Title: Rhizobium favelukesii 3-isopropylmalate dehydratase small subunit (leuD) [W6REN1]

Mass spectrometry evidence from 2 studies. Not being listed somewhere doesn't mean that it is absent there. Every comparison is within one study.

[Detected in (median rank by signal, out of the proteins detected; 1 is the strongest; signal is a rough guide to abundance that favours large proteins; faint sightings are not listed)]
  cultured cells — #520 of 3300 (1 study)

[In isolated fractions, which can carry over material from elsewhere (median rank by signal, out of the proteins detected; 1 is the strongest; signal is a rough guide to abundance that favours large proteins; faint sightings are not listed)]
  cultured cells, cytosol — #330 of 1800 (1 study)
  cultured cells, membranes — #450 of 2800 (1 study)